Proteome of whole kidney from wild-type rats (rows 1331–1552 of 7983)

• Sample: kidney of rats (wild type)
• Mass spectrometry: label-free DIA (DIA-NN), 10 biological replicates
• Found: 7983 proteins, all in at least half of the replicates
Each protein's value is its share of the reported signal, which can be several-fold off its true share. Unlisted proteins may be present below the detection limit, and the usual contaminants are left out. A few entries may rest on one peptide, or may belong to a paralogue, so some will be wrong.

Rank	Gene name	Accession	Protein	Share (ppm)	Detected in
1331	Prdm2	Q63755	PR domain zinc finger protein 2	96	5/10
1332	Slco1a1	P46720	Solute carrier organic anion transporter family member 1A1	96	10/10
1333	Aplp2	P15943	Amyloid beta precursor like protein 2	96	10/10
1334	Dlg1	Q62696	Disks large homolog 1	96	10/10
1335	Timm44	O35094	Mitochondrial import inner membrane translocase subunit TIM44	96	10/10
1336	Sars1	Q6P799	Serine--tRNA ligase, cytoplasmic	96	10/10
1337	Nubp1	Q5I0L4	Cytosolic Fe-S cluster assembly factor NUBP1	95	10/10
1338	Itga1	P18614	Integrin alpha-1	95	10/10
1339	Acp2	P20611	Lysosomal acid phosphatase	95	10/10
1340	Phf5a	P83871	PHD finger-like domain-containing protein 5A	95	10/10
1341	Usp5	D3ZVQ0	Ubiquitin carboxyl-terminal hydrolase	95	10/10
1342	Stt3b	B2RYD7	Dolichyl-diphosphooligosaccharide--protein glycosyltransferase subunit STT3B	95	10/10
1343	Reep5	B2RZ37	Receptor expression-enhancing protein 5	95	10/10
1344	Ube2m	D3ZNQ6		94	10/10
1345	Nt5e	P21588	5'-nucleotidase	94	10/10
1346	Fat1	A0A0G2K5L1	FAT atypical cadherin 1	94	10/10
1347	Psmd11	F1LMZ8	26S proteasome non-ATPase regulatory subunit 11	94	10/10
1348	Ywhah	P68511	14-3-3 protein eta	94	10/10
1349	Atp6ap1	Q6IRF8		94	10/10
1350	Cavin1	P85125	Caveolae-associated protein 1	94	10/10
1351	Mat2b	Q5U2R0	Methionine adenosyltransferase 2 subunit beta	94	10/10
1352	Fau	P62864	Small ribosomal subunit protein eS30	94	10/10
1353	Fn1	P04937	Fibronectin	94	10/10
1354	Sacm1l	Q9ES21	Phosphatidylinositol-3-phosphatase SAC1	93	10/10
1355	Isoc2	Q5U3Z3	Isochorismatase domain-containing protein 2	93	10/10
1356	Hibch	Q5XIE6	3-hydroxyisobutyryl-CoA hydrolase, mitochondrial	93	10/10
1357	Rufy1	F1LR42	RUN and FYVE domain-containing protein 1	93	10/10
1358	Ube2d2	P62839	Ubiquitin-conjugating enzyme E2 D2	93	10/10
1359	Adss	D4AEP0		93	10/10
1360	Sbds	Q5RK30	Ribosome maturation protein SBDS	92	10/10
1361	Nfia	P09414	Nuclear factor 1 A-type	92	10/10
1362	Hnrnpa1	P04256	Heterogeneous nuclear ribonucleoprotein A1	92	10/10
1363	Nhlrc2	D3ZLM5	NHL repeat-containing protein 2	92	10/10
1364	Arl8b	Q66HA6	ADP-ribosylation factor-like protein 8B	92	10/10
1365	Arhgdib	Q5M860		92	10/10
1366	Septin7	Q9WVC0	Septin-7	92	10/10
1367	Eif3a	Q1JU68	Eukaryotic translation initiation factor 3 subunit A	92	10/10
1368	Vwa5a	A0A0H2UH90	von Willebrand factor A domain containing 5A	92	10/10
1369	Tecr	Q64232	Very-long-chain enoyl-CoA reductase	92	10/10
1370	Gipc2	Q498D9	PDZ domain-containing protein GIPC2	92	10/10
1371	L2hgdh	D3ZVS2	L-2-hydroxyglutarate dehydrogenase, mitochondrial	92	10/10
1372	Ddx6	D3ZD73	Probable ATP-dependent RNA helicase DDX6	91	10/10
1373	Dhx9	D4A9D6	RNA helicase	91	10/10
1374	Psmc5	P62198	26S proteasome regulatory subunit 8	91	10/10
1375	Csad	Q64611	Cysteine sulfinic acid decarboxylase	91	10/10
1376	Cdhr5	Q9JIK1	Cadherin-related family member 5	91	10/10
1377	Hp1bp3	Q6P747	Heterochromatin protein 1-binding protein 3	91	10/10
1378	Rfk	Q6AYA7		91	10/10
1379	Pfdn6	Q6MGC4	Prefoldin subunit 6	91	10/10
1380	Gspt1	Q6AYD5	G1 to S phase transition 1	91	10/10
1381	Lcp1	Q5XI38	Lymphocyte cytosolic protein 1	91	10/10
1382	Bola3	D3ZT98	BolA-like protein 3	91	10/10
1383	Ddx3x	A0A0G2K719	RNA helicase	91	10/10
1384	Bcam	Q9ESS6	Basal cell adhesion molecule	90	10/10
1385	Wdr48	D3Z8C7	WD repeat-containing protein 48	90	10/10
1386	Pccb	Q68FZ8		90	10/10
1387	Rpl32	P62912	Large ribosomal subunit protein eL32	90	10/10
1388	Trmt112	B2RYS9	Multifunctional methyltransferase subunit TRM112-like protein	90	10/10
1389	Ndufb8	B2RYS8	NADH dehydrogenase [ubiquinone] 1 beta subcomplex subunit 8, mitochondrial	90	10/10
1390	Ndufa1	A0A0U1RRQ1		90	10/10
1391	Dnaja3	A0A0G2K4Y1	DnaJ homolog subfamily A member 3, mitochondrial	90	10/10
1392	Sh3gl1	O35964	Endophilin-A2	90	10/10
1393	Psmb5	G3V7Q6	Proteasome subunit beta	89	10/10
1394	Cdv3	Q5XIM5	Protein CDV3 homolog	89	10/10
1395	Rbmx	Q4V898	RNA-binding motif protein, X chromosome	89	10/10
1396	Cd2ap	F1LRS8	CD2-associated protein	89	10/10
1397	Rps27	Q71TY3	Small ribosomal subunit protein eS27	89	10/10
1398	Oxsr1	D3ZUC9	Serine/threonine-protein kinase OSR1	89	10/10
1399	Dnajc11	B1WBY5		88	10/10
1400	Rras	D3Z8L7	Ras-related protein R-Ras	88	10/10
1401	Ehd2	Q4V8H8	EH domain-containing protein 2	88	10/10
1402	Sh3bgrl	B5DFD8	SH3 domain-binding glutamic acid-rich-like protein	88	10/10
1403	Sec23b	D3ZCT7	Protein transport protein SEC23	88	10/10
1404	Tpd52l2	Q6PCT3	Tumor protein D54	88	10/10
1405	Csnk2a1	P19139	Casein kinase II subunit alpha	88	10/10
1406	Pgm3	B2RYN0	Phosphoacetylglucosamine mutase	88	10/10
1407	Capn2	Q07009	Calpain-2 catalytic subunit	88	10/10
1408	Picalm	Q66SY1	Phosphatidylinositol-binding clathrin assembly protein	88	10/10
1409	Psmc1	P62193	26S proteasome regulatory subunit 4	87	10/10
1410	Psmc6	G3V6W6	26S proteasome regulatory subunit 10B	87	10/10
1411	Ap2s1	P62744	AP-2 complex subunit sigma	87	10/10
1412	Galk2	Q5XIG6	N-acetylgalactosamine kinase	87	10/10
1413	Tmem33	Q9Z142	Transmembrane protein 33	87	10/10
1414	Rrbp1	F1M853	Ribosome-binding protein 1	87	10/10
1415	Entpd5	Q6P6S9	Ectonucleoside triphosphate diphosphohydrolase 5	87	10/10
1416	Yme1l1	Q925S8	ATP-dependent zinc metalloprotease YME1L1	87	10/10
1417	Rps18l3	A0A0G2KA79	Small ribosomal subunit protein uS13	87	10/10
1418	Pus7l	D4ABN2	Pseudouridylate synthase PUS7L	87	10/10
1419	Ca4	P48284	Carbonic anhydrase 4	87	10/10
1420	Sf3b6	M0R835	Splicing factor 3B, subunit 6	87	10/10
1421	Npl	Q66H59	N-acetylneuraminate lyase	87	10/10
1422	Cfl2	M0RC65	Cofilin 2	86	10/10
1423	Map4	Q5M7W5	Microtubule-associated protein 4	86	10/10
1424	Tmpo	Q62733	Lamina-associated polypeptide 2, isoform beta	86	10/10
1425	Hdlbp	Q3KRF2		86	10/10
1426	Fga	P06399	Fibrinogen alpha chain	86	10/10
1427	Poldip2	E9PT51	Polymerase delta-interacting protein 2	86	10/10
1428	Dnaja2	Q5M9H7	DnaJ homolog subfamily A member 2	86	10/10
1429	Prmt1	Q63009	Protein arginine N-methyltransferase 1	86	10/10
1430	Gstm4	Q5BK56	Glutathione S-transferase Mu 4	86	10/10
1431	Hyou1	Q6P136	Hypoxia up-regulated protein 1	86	10/10
1432	Tmed5	Q6AXN3	Transmembrane emp24 domain-containing protein 5	85	10/10
1433	Myo7b	A0A0G2K3A7	Unconventional myosin-VIIb	85	10/10
1434	Larp7	Q5XI01	La-related protein 7	85	10/10
1435	Pcbd2	M0RCX0	Thioredoxin domain containing 15	85	10/10
1436	Washc2	Q80X08	WASH complex subunit 2	85	10/10
1437	Igfbp4	P21744	Insulin-like growth factor-binding protein 4	85	10/10
1438	Cpne3	D3ZLA3	Copine 3	85	10/10
1439	Rer1	Q498C8	Protein RER1	85	10/10
1440	Hdhd3	B2RYT7		84	10/10
1441	Naga	Q66H12	Alpha-N-acetylgalactosaminidase	84	10/10
1442	Tra2b	P62997	Transformer-2 protein homolog beta	84	10/10
1443	Apool	Q5U1W6	MICOS complex subunit	84	10/10
1444	Plvap	Q9WV78	Plasmalemma vesicle-associated protein	84	10/10
1445	Pfdn5	B5DFN4	Prefoldin subunit 5	84	10/10
1446	Fgb	P14480	Fibrinogen beta chain	84	10/10
1447	Ddb1	G3V8T4	Damage-specific DNA binding protein 1	84	10/10
1448	Epor	Q07303	Erythropoietin receptor	84	9/10
1449	Cav1	P41350	Caveolin-1	84	10/10
1450	Serpinb1a	Q4G075	Leukocyte elastase inhibitor A	84	10/10
1451	Syncrip	M0R735	Heterogeneous nuclear ribonucleoprotein Q	83	10/10
1452	Swap70	D3ZRE7	Switching B-cell complex subunit SWAP70	83	10/10
1453	M0R6W5	M0R6W5		83	10/10
1454	Ptma	P06302	Prothymosin alpha	83	10/10
1455	Chmp4b	M0RCH6	Charged multivesicular body protein 4B	83	10/10
1456	Cluh	A0A0U1RRV5	Clustered mitochondria protein homolog	83	10/10
1457	Sec22b	Q4KM74	Vesicle-trafficking protein SEC22b	83	10/10
1458	Sepsecs	B2GV97		83	10/10
1459	Ap3d1	B5DFK6	AP-3 complex subunit delta-1	83	10/10
1460	Rtraf	F7EMB2	RNA transcription, translation and transport factor protein	83	10/10
1461	Macrod1	Q8K4G6	ADP-ribose glycohydrolase MACROD1	83	10/10
1462	Abcb10	Q5FVL8	ATP-binding cassette sub-family B member 10, mitochondrial	83	10/10
1463	Sec24c	A0A0G2JZF0	SEC24 homolog C, COPII coat complex component	83	10/10
1464	Iyd	Q5BK17	Iodotyrosine deiodinase 1	83	10/10
1465	Pfkfb2	Q9JJH5	6-phosphofructo-2-kinase/fructose-2,6-bisphosphatase 2	83	10/10
1466	Afg3l2	F1LN92	AFG3 like matrix AAA peptidase subunit 2	83	10/10
1467	Mpv17	Q5BK62	Mitochondrial inner membrane protein Mpv17	83	10/10
1468	Lman1	Q62902	Protein ERGIC-53	83	10/10
1469	Eif4g2	F1LN59		83	10/10
1470	Arpc5l	A1L108	Actin-related protein 2/3 complex subunit 5-like protein	83	10/10
1471	Trim28	O08629	Transcription intermediary factor 1-beta	82	10/10
1472	Kri1	A0A0G2JXS2	Protein KRI1 homolog	82	10/10
1473	P16391	P16391	RT1 class I histocompatibility antigen, AA alpha chain	82	10/10
1474	Pitrm1	A0A0G2K6D5	Presequence protease, mitochondrial	82	10/10
1475	Lamtor5	D3ZF11	Ragulator complex protein LAMTOR5	82	10/10
1476	Adi1	Q562C9	Acireductone dioxygenase	82	10/10
1477	Cnpy2	A0JN30	Canopy FGF signaling regulator 2	82	10/10
1478	Triobp	A0A0G2K1P8	TRIO and F-actin binding protein	82	10/10
1479	Sec23a	B5DFC3	Protein transport protein SEC23	82	10/10
1480	Prxl2b	D3ZVR7	Prostamide/prostaglandin F synthase	82	10/10
1481	Cdh1	Q9R0T4	Cadherin-1	82	10/10
1482	Iscu	B2RZ79	Iron-sulfur cluster assembly enzyme ISCU	82	10/10
1483	Gfm1	Q07803	Elongation factor G, mitochondrial	82	10/10
1484	Phyh	P57093	Phytanoyl-CoA dioxygenase, peroxisomal	82	10/10
1485	Mrps27	D4A3E8	Small ribosomal subunit protein mS27	81	10/10
1486	Mapk11	A0A0G2KB06	mitogen-activated protein kinase	81	9/10
1487	Pak2	Q64303	Serine/threonine-protein kinase PAK 2	81	10/10
1488	Nomo1	D3ZSA9	Nodal modulator 1	81	10/10
1489	Me2	A0A0G2K502	Malic enzyme	81	10/10
1490	Sarnp	Q498U4	SAP domain-containing ribonucleoprotein	81	10/10
1491	Ewsr1	A0A0G2K850	RNA-binding protein EWS	81	10/10
1492	Mrps7	Q5I0K8	Small ribosomal subunit protein uS7m	81	10/10
1493	Nudc	Q63525	Nuclear migration protein nudC	81	10/10
1494	Coro7	O35828	Coronin-7	80	10/10
1495	Tom1	Q5XI21	Target of myb1 homolog (Chicken)	80	10/10
1496	Arfrp1	Q63055	ADP-ribosylation factor-related protein 1	80	10/10
1497	Zzef1	D3ZG78	Zinc finger ZZ-type and EF-hand domain containing 1	80	10/10
1498	Elavl1	B5DF91	ELAV-like protein 1	80	10/10
1499	Gnpda1	M0RCH5		80	10/10
1500	Rcc2	F1LVV4	Protein RCC2	80	10/10
1501	Prkacb	P68182	cAMP-dependent protein kinase catalytic subunit beta	80	10/10
1502	Fbn1	G3V9M6	Fibrillin-1	80	10/10
1503	Nsf	Q9QUL6	Vesicle-fusing ATPase	80	10/10
1504	Mtx2	Q5U1Z9	Metaxin 2	80	10/10
1505	Scrn2	Q6AYR8	Secernin-2	80	10/10
1506	Nt5c2	D3ZMY7	Cytosolic purine 5'-nucleotidase	80	10/10
1507	Cp	P13635	Ceruloplasmin	79	10/10
1508	Uvrag	D3ZKE1	UV radiation resistance associated	79	10/10
1509	Fermt2	A0A0G2JWC7	FERM domain containing kindlin 2	79	10/10
1510	Bhmt2	Q68FT5	S-methylmethionine--homocysteine S-methyltransferase BHMT2	79	10/10
1511	Slc16a4	Q5U2P9	Monocarboxylate transporter 5	79	10/10
1512	Xpo1	Q80U96	Exportin-1	79	10/10
1513	Galk1	Q5RKH2	Galactokinase	79	10/10
1514	Pcyt2	O88637	Ethanolamine-phosphate cytidylyltransferase	79	10/10
1515	Nmral1	P86172	NmrA-like family domain-containing protein 1	79	10/10
1516	Anxa7	Q6IRJ7	Annexin	79	10/10
1517	Slc22a12	Q3ZAV1	Solute carrier family 22 member 12	78	10/10
1518	Tsr2	G3V6B8		78	10/10
1519	Anxa13	D3ZHD1	Annexin	78	10/10
1520	Top1	Q9WUL0	DNA topoisomerase 1	78	10/10
1521	Uchl3	Q91Y78	Ubiquitin carboxyl-terminal hydrolase isozyme L3	78	10/10
1522	Timm8b	P62078	Mitochondrial import inner membrane translocase subunit Tim8 B	78	10/10
1523	Jup	Q6P0K8	Junction plakoglobin	78	10/10
1524	Acin1	E9PST5	Apoptotic chromatin condensation inducer in the nucleus	77	10/10
1525	Kpnb1	F2Z3Q8	Importin subunit beta-1	77	10/10
1526	Hrg	Q99PS8	Histidine-rich glycoprotein	77	10/10
1527	Smim12	D4ACP2	Small integral membrane protein 12	77	10/10
1528	Babam1	Q5XIJ6	BRISC and BRCA1-A complex member 1	77	10/10
1529	Gpx4	P36970	Phospholipid hydroperoxide glutathione peroxidase	77	10/10
1530	Psmd13	B0BN93	26S proteasome non-ATPase regulatory subunit 13	77	10/10
1531	Gmfb	Q63228	Glia maturation factor beta	76	10/10
1532	Ahsa1	B0BN63	Activator of 90 kDa heat shock protein ATPase homolog 1	76	10/10
1533	Cd151	Q9QZA6	CD151 antigen	76	10/10
1534	Patj	F1MAD2	InaD-like protein	76	10/10
1535	Prkar2a	P12368	cAMP-dependent protein kinase type II-alpha regulatory subunit	76	10/10
1536	Atad1	Q505J9	Outer mitochondrial transmembrane helix translocase	76	10/10
1537	Eif3l	G3V7G9	Eukaryotic translation initiation factor 3 subunit L	76	10/10
1538	Cbx3	Q5RJK5	Chromobox 3	76	10/10
1539	Psmd3	Q5U2S7		76	10/10
1540	Ndufb4l4	F1M7T1	NADH dehydrogenase [ubiquinone] 1 beta subcomplex subunit 4	76	10/10
1541	Fbl	P22509	rRNA 2'-O-methyltransferase fibrillarin	75	10/10
1542	Gbe1	A0A096MIX1		75	10/10
1543	Col12a1	A0A0G2KAJ7	Collagen type XII alpha 1 chain	75	10/10
1544	Vps37a	Q4V794		75	10/10
1545	Tollip	A2RUW1	Toll-interacting protein	75	10/10
1546	Pithd1	D4ABS5		75	10/10
1547	Fubp3	G3V829	Far upstream element binding protein 3	75	10/10
1548	Eif2a	D3ZUV3	Eukaryotic translation initiation factor 2A	75	10/10
1549	Dock8	F1LPG2	Dedicator of cytokinesis 8	75	10/10
1550	Api5	B1WC49	Apoptosis inhibitor 5	75	10/10
1551	Cyp2e1	P05182	Cytochrome P450 2E1	75	10/10
1552	Elovl1	Q5U2Z8	Elongation of very long chain fatty acids protein 1	75	10/10